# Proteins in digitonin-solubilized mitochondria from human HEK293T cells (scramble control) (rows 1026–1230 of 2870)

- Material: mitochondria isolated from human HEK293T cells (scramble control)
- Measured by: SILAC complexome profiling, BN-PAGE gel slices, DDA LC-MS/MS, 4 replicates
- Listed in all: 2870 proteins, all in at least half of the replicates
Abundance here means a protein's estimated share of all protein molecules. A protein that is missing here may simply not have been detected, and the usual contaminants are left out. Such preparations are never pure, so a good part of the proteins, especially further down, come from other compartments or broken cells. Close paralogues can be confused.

HNRNPM: 92 ppm; ACLY: 91 ppm, annotated in: cytoplasm and cytosol; MPV17: 91 ppm; PPIC: 91 ppm, annotated in: cytoplasm; PIGT: 90 ppm, annotated in: endoplasmic reticulum; ATP6V1D: 90 ppm, annotated in: membrane and cytoplasmic vesicle; ABCC1: 90 ppm, annotated in: cell membrane and basolateral cell membrane; H2BC26: 90 ppm, annotated in: nucleus and chromosome; MIPEP: 89 ppm, annotated in: mitochondrion; TTC19: 89 ppm, annotated in: mitochondrion.
TKT: 89 ppm; NDUFB6: 89 ppm, annotated in: mitochondrion; RPS15: 89 ppm; STX12: 88 ppm, annotated in: endosome membrane and Golgi; FASN: 88 ppm, annotated in: cytoplasm and melanosome; NUP210: 88 ppm, annotated in: nucleus and nuclear pore complex; NAP1L1: 88 ppm, annotated in: nucleus and melanosome; IDI1: 88 ppm; FASTKD2: 88 ppm, annotated in: mitochondrion; HDLBP: 88 ppm, annotated in: cytoplasm and nucleus.
PDK3: 88 ppm, annotated in: mitochondrion; NPTN: 88 ppm, annotated in: cell membrane and postsynaptic density; RAB3D: 87 ppm, annotated in: cell membrane; SURF1: 87 ppm, annotated in: mitochondrion; PLOD2: 87 ppm, annotated in: rough endoplasmic reticulum membrane; HNRNPA0: 87 ppm, annotated in: nucleus; BPNT1: 87 ppm; UFC1: 86 ppm; FAM210A: 86 ppm, annotated in: membrane and mitochondrion; H0YIV9 (Glutamyl-tRNA(Gln) amidotransferase subunit C, mitochondrial): 86 ppm.
SDHAF3: 86 ppm, annotated in: mitochondrion; SLC30A7: 86 ppm, annotated in: Golgi and cytoplasmic vesicle; PEX11B: 86 ppm, annotated in: peroxisome; SCRIB: 85 ppm; EZR: 85 ppm, annotated in: apical cell membrane and cell projection; SCARB1: 85 ppm; DMAC2L: 85 ppm, annotated in: mitochondrion; COQ6: 84 ppm, annotated in: mitochondrion and Golgi; TUBB2B: 84 ppm, annotated in: cytoplasm and cytoskeleton; ALDH4A1: 84 ppm, annotated in: mitochondrion.
MAPRE1: 84 ppm, annotated in: cytoplasm and cytoskeleton; G3BP1: 84 ppm, annotated in: cytoplasm and cytosol; AKR7A2: 83 ppm; CHDH: 83 ppm, annotated in: mitochondrion; GNG12: 83 ppm, annotated in: cell membrane; GFM2: 83 ppm, annotated in: mitochondrion; ELMOD2: 83 ppm; SMIM12: 83 ppm, annotated in: membrane; RRBP1: 83 ppm, annotated in: endoplasmic reticulum; GCAT: 83 ppm, annotated in: mitochondrion and nucleus.
CCT5: 82 ppm, annotated in: cytoplasm and cytoskeleton; MRPL42: 82 ppm; RPL8: 82 ppm, annotated in: cytoplasm; TFB2M: 82 ppm, annotated in: mitochondrion; TOR1AIP2: 81 ppm, annotated in: endoplasmic reticulum and nucleus; HMGCL: 81 ppm, annotated in: mitochondrion and peroxisome; PI4K2A: 81 ppm, annotated in: Golgi and membrane raft; H3BNC9 (40S ribosomal protein S17): 81 ppm; MFN1: 81 ppm, annotated in: mitochondrion and cytoplasm; TMEM38B: 81 ppm, annotated in: endoplasmic reticulum.
SLC12A2: 80 ppm, annotated in: basolateral cell membrane; ANP32E: 80 ppm, annotated in: cytoplasm and nucleus; ALG1: 80 ppm, annotated in: endoplasmic reticulum; HNRNPU: 80 ppm, annotated in: nucleus and chromosome; COA1: 80 ppm, annotated in: mitochondrion; BOLA2: 79 ppm, annotated in: cytoplasm and nucleus; TMEM160: 79 ppm, annotated in: mitochondrion; COQ3: 79 ppm, annotated in: mitochondrion; VMP1: 79 ppm, annotated in: endoplasmic reticulum and cell membrane; CTNNB1: 79 ppm.
PTP4A2: 79 ppm, annotated in: cell membrane and early endosome; HARS2: 78 ppm; DHRS7B: 78 ppm; CHP1: 78 ppm, annotated in: nucleus and cytoplasm; MBOAT7: 78 ppm, annotated in: endoplasmic reticulum; BID: 78 ppm, annotated in: cytoplasm and mitochondrion; EXD2: 77 ppm, annotated in: mitochondrion and nucleus; TMEM192: 77 ppm, annotated in: lysosome and late endosome; PLD3: 77 ppm, annotated in: endoplasmic reticulum and lysosome; GRPEL2: 77 ppm, annotated in: mitochondrion.
CLN3: 77 ppm; MPV17L2: 77 ppm, annotated in: membrane and mitochondrion; MGARP: 77 ppm, annotated in: mitochondrion; SOD1: 77 ppm, annotated in: cytoplasm and nucleus; CMC1: 76 ppm, annotated in: mitochondrion; ANXA5: 76 ppm, found in 3 of 4; FTH1: 76 ppm; LAMTOR4: 76 ppm, annotated in: lysosome; QDPR: 76 ppm; RPL34: 75 ppm, annotated in: cytoplasm and cytosol.
COMTD1: 75 ppm, annotated in: membrane; MRPL34: 75 ppm; ALG6: 75 ppm, annotated in: endoplasmic reticulum; NCBP2AS2: 75 ppm; MTIF2: 75 ppm, annotated in: mitochondrion; A0A0U1RRH7 (Histone H2A): 74 ppm; SLC27A4: 74 ppm, annotated in: endoplasmic reticulum; DUT: 74 ppm, annotated in: nucleus and mitochondrion; DNAJC3: 74 ppm, annotated in: endoplasmic reticulum; SEL1L: 74 ppm, annotated in: endoplasmic reticulum.
CLCN7: 74 ppm, annotated in: lysosome; CPT1A: 73 ppm, annotated in: mitochondrion; LCLAT1: 73 ppm, annotated in: endoplasmic reticulum; ATL3: 73 ppm, annotated in: endoplasmic reticulum; ACSS1: 73 ppm, annotated in: mitochondrion; UQCC6: 73 ppm, annotated in: mitochondrion; MBLAC2: 73 ppm, annotated in: endoplasmic reticulum and cell membrane; ECHDC1: 73 ppm, annotated in: cytoplasm and cytosol; SLC25A19: 72 ppm, annotated in: mitochondrion; PTDSS2: 72 ppm, annotated in: endoplasmic reticulum.
TMUB1: 72 ppm, annotated in: membrane and postsynaptic cell membrane; MTX3: 72 ppm, annotated in: mitochondrion; NSUN4: 71 ppm, annotated in: mitochondrion; SYNGR1: 71 ppm; AGTRAP: 71 ppm, annotated in: endoplasmic reticulum and Golgi; ANP32B: 71 ppm, annotated in: nucleus and cytoplasm; AHCY: 71 ppm, annotated in: cytoplasm and melanosome; SLC25A14: 71 ppm; AP2B1: 70 ppm, annotated in: cell membrane and membrane; CLPTM1L: 70 ppm, annotated in: endoplasmic reticulum.
CTNND1: 70 ppm, annotated in: cell junction and adherens junction; MTPAP: 70 ppm, annotated in: cytoplasm and mitochondrion; DARS1: 70 ppm, annotated in: cytoplasm and cytosol; CLCC1: 70 ppm, annotated in: endoplasmic reticulum; ARL10: 70 ppm; TM9SF4: 70 ppm; YWHAQ: 70 ppm, annotated in: cytoplasm; STX5: 70 ppm, annotated in: endoplasmic reticulum and Golgi; MIA3: 69 ppm, annotated in: endoplasmic reticulum; IARS1: 69 ppm, annotated in: cytoplasm and cytosol.
NDUFAF5: 69 ppm, annotated in: mitochondrion; EPB41: 69 ppm, annotated in: cytoplasm and cytoskeleton; RARS1: 69 ppm, annotated in: cytoplasm and cytosol; SFXN2: 68 ppm, annotated in: mitochondrion; PTGES3: 68 ppm; RAP2B: 68 ppm, annotated in: recycling endosome membrane; G6PC3: 68 ppm; EPB41L3: 68 ppm, annotated in: cytoplasm and cytoskeleton; ACSL1: 68 ppm, annotated in: mitochondrion and peroxisome; ATP6V1G1: 67 ppm, annotated in: apical cell membrane.
RPS29: 67 ppm, annotated in: cytoplasm and cytosol; SARM1: 67 ppm, annotated in: cytoplasm and cell projection; CUTA: 66 ppm; RAB29: 66 ppm, annotated in: cell membrane and cytoplasm; LYPLAL1: 66 ppm, annotated in: cytoplasm and cytosol; GLMP: 66 ppm, annotated in: lysosome; ACTR3: 66 ppm, annotated in: cytoplasm and cytoskeleton; MCL1: 66 ppm, annotated in: membrane and cytoplasm; NDUFAF7: 66 ppm, annotated in: mitochondrion; DYNLRB1: 66 ppm, annotated in: cytoplasm and cytoskeleton.
HTATIP2: 65 ppm, annotated in: cytoplasm; POLRMT: 65 ppm, annotated in: mitochondrion; ATP5PF: 65 ppm, annotated in: mitochondrion; KPNA2: 65 ppm; CERS6: 65 ppm, annotated in: endoplasmic reticulum; SMIM20: 64 ppm, annotated in: mitochondrion and secreted; H4C1: 64 ppm, annotated in: nucleus and chromosome; TOR1B: 64 ppm, annotated in: endoplasmic reticulum and nucleus; COASY: 64 ppm, annotated in: cytoplasm and mitochondrion; PPOX: 63 ppm, annotated in: mitochondrion.
YWHAB: 63 ppm, annotated in: cytoplasm and melanosome; HNRNPC: 63 ppm, annotated in: nucleus; STXBP3: 63 ppm, annotated in: cytoplasm and cytosol; EI24: 63 ppm, annotated in: nucleus and cytoplasm; ACP2: 63 ppm; PISD: 63 ppm, annotated in: mitochondrion and cytoplasm; GNAQ: 63 ppm, annotated in: cell membrane and Golgi; PNKD: 63 ppm, annotated in: cell membrane and mitochondrion; PSMB3: 63 ppm, annotated in: cytoplasm and nucleus; MECR: 63 ppm, annotated in: mitochondrion and cytoplasm.
DNAJC8: 63 ppm, annotated in: nucleus; PREPL: 62 ppm, annotated in: cytoplasm and cytosol; TLCD1: 62 ppm, annotated in: cell membrane; NEDD8: 62 ppm; PIGK: 62 ppm, annotated in: endoplasmic reticulum; PDF: 62 ppm, annotated in: mitochondrion; FLNA: 62 ppm; LMAN2L: 61 ppm, annotated in: endoplasmic reticulum and Golgi; AIMP1: 61 ppm, annotated in: nucleus and cytoplasm; MAP1LC3B: 61 ppm.
SSB: 61 ppm, annotated in: nucleus; SRPRA: 60 ppm, annotated in: endoplasmic reticulum; HACD2: 60 ppm, annotated in: endoplasmic reticulum; RCC1L: 60 ppm, annotated in: mitochondrion; SLC5A6: 60 ppm, annotated in: cell membrane and apical cell membrane; BCKDHB: 60 ppm, annotated in: mitochondrion; HLA-C: 60 ppm, annotated in: cell membrane and endoplasmic reticulum; PTGR3: 60 ppm, annotated in: peroxisome; SLC30A1: 60 ppm, annotated in: cell membrane and basolateral cell membrane; GLA: 60 ppm.
PCNA: 59 ppm, annotated in: nucleus; NIF3L1: 59 ppm, annotated in: cytoplasm and nucleus; UMPS: 59 ppm; AP2A2: 59 ppm, annotated in: cell membrane and membrane; PPA1: 59 ppm, annotated in: cytoplasm; UBXN4: 58 ppm, annotated in: endoplasmic reticulum and nucleus; ORMDL1: 58 ppm, annotated in: endoplasmic reticulum; HSCB: 58 ppm, annotated in: cytoplasm and mitochondrion; GPAM: 57 ppm; FHL1: 57 ppm, annotated in: cytoplasm and nucleus.
THEM4: 57 ppm, annotated in: cell membrane and cell projection; ATP13A1: 57 ppm, annotated in: endoplasmic reticulum; CLIC1: 57 ppm, annotated in: nucleus and cytoplasm; SUOX: 57 ppm, annotated in: mitochondrion; ARLN: 57 ppm, annotated in: endoplasmic reticulum.